Oxidized phospholipids in human MDA-MB-231 breast cancer cells after 6 h of 10 µM RSL3

A ZEB1-high human breast cancer line, MDA-MB-231, was treated with 10 µM of the GPX4 inhibitor RSL3 or DMSO for 6 hours. Without GPX4 activity, phospholipids containing polyunsaturated fatty acids accumulate peroxides, which drives ferroptosis. Oxidized PE, PC and PI species with 20:4 or 22:4 chains were quantified.

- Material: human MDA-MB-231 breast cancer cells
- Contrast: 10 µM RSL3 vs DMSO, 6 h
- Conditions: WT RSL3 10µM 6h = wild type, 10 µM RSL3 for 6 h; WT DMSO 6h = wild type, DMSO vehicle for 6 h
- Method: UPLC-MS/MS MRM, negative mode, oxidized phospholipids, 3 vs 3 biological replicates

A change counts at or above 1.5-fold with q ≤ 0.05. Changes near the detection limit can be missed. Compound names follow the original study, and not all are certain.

Of 24 compounds compared, 10 were higher and 1 lower in “WT RSL3 10µM 6h” than in “WT DMSO 6h”.

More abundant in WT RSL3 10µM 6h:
PE 18:1/20:4;O3: 10x, 3/3 agree; PE 18:0/22:4;O3 (tentative): 10x, 3/3 agree; PE 18:0/20:4;O3: 6.3x, 3/3 agree; PE 16:0/20:4;O3: 5.7x, 3/3 agree; PC 16:0/20:4;O3: 5.2x, 3/3 agree; PE 16:0/22:4;O3 (tentative): 4.8x, 3/3 agree; PC 18:0/20:4;O3: 3.2x, 2/2 agree; PC 18:1/20:4;O2: 2.3x, 3/3 agree; PC 18:1/20:4;O: 1.9x, 3/3 agree; PE 18:1/20:4;O: 1.6x, 3/3 agree.

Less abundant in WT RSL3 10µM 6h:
PE 18:0/22:4;O: 2.2x, 3/3 agree.

The strongest increases are in PE and PC species carrying three added oxygens on arachidonate or adrenate. A singly oxygenated 18:0/22:4 PE species decreased instead, possibly reflecting further oxidation or turnover.